**pucL 2-oxo-4-hydroxy-4-carboxy-5-ureidoimidazoline decarboxylase in Pseudomonas putida**

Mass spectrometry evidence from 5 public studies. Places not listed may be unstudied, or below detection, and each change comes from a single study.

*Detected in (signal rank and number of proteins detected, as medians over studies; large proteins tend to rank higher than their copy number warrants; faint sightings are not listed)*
• cultured cells — no. 1500 of 2600 (5 studies, 900 to 2100)

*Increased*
• Pseudomonas putida KT2440 CRISPRi strains engineered for isoprenol production; CRISPRi PP_0368+PP_0812+PP_0814 vs control strain: 4.1× (n=3)
• Pseudomonas putida KT2440 cells in early exponential growth; 30 mM NaF vs no NaF in PP_3125 deletion: 2.4× (n=3)
• Pseudomonas putida KT2440 cells in early exponential growth; 0.2 mM NaF vs no NaF in crcB deletion: 2× (n=3)

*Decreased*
• Pseudomonas putida KT2440 CRISPRi strains engineered for isoprenol production; CRISPRi PP_0751+PP_4191 vs control strain: 2.5× (n=3)